Title: Vibrio cholerae rpsR, Small ribosomal subunit protein bS18

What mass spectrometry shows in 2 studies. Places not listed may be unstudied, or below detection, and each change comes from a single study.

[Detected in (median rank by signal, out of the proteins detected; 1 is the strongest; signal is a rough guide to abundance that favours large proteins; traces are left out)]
- cultured cells: rank 110 of 2200 (1 study)

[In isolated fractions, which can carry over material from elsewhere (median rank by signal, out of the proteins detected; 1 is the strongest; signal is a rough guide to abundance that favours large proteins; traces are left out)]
- cultured cells, membranes: rank 420 of 1700 (1 study)

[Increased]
- luxO and hapR double knockout vs luxO knockout, in Vibrio cholerae cells: 1.6× (n=4)

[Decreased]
- rpoN knockout vs wild type, in Vibrio cholerae cells: 1.3× (n=4)
- luxO knockout vs wild type, in Vibrio cholerae cells: 1.5× (n=4)
- hapR complemented vs parent strain, in Vibrio cholerae N16961 cells: 1.3× (n=4)